**TCDM_03536 L-2-hydroxyglutarate dehydrogenase, mitochondrial, Trypanosoma cruzi [V5DK53]**

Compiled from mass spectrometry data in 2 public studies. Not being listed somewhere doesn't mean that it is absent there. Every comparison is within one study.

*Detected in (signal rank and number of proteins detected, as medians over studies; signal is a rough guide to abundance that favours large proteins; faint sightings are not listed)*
- cultured cells [no. 530 of 3400 (2 studies, 440 to 630)]
- cultured cells (Trypanosoma cruzi with Rattus norvegicus) [no. 600 of 3100 (1 study)]

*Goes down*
- cell-derived trypomastigotes vs epimastigotes, in Trypanosoma cruzi Sylvio X10 cell culture-derived trypomastigotes from infected H9-C2 cardiomyocyte cultures vs Trypanosoma cruzi Sylvio X10 epimastigotes from axenic culture: 2.2× (n=4)